Bacillus subtilis UPF0603 protein YdjH (ydjH)

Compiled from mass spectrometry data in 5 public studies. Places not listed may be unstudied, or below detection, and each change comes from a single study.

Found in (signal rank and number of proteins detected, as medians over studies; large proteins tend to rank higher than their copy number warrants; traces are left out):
• cultured cells [rank 1100 of 1800 (3 studies, 1000 to 1200)]

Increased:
• 75 g/L surfactin (10 min) vs untreated [Bacillus subtilis strain 168 (KM0) cells grown in mineral salt medium]: 1.5x (n=3)
• 3% ethanol (60 min) vs untreated [Bacillus subtilis PY79 wild-type cells]: 3.4x (n=3)
• 3% ethanol (60 min) vs untreated, in stressosome deletion strain [Bacillus subtilis PY79 cells with clean deletion of rsbRA-rsbS and all other stressosome components]: 3.2x (n=3)
• 3% ethanol (60 min) vs untreated, in rsbRA/rsbS stop-codon strain [Bacillus subtilis PY79 cells with stop codons in rsbRA and rsbS and deletion of other stressosome components]: 3.1x (n=3)

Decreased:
• 60 min at 54 °C vs before heat shock, ymcA deletion [Bacillus subtilis cultures grown in LB medium at 37 °C]: 3.4x (n=3)
• ymcA deletion vs wild type, late exponential phase [Bacillus subtilis 168 cells grown in LB]: 1.6x (n=4)
• 32 h vs 8 h of biofilm growth [pellicle biofilm of Bacillus subtilis NCIB 3610]: 1.6x (n=3)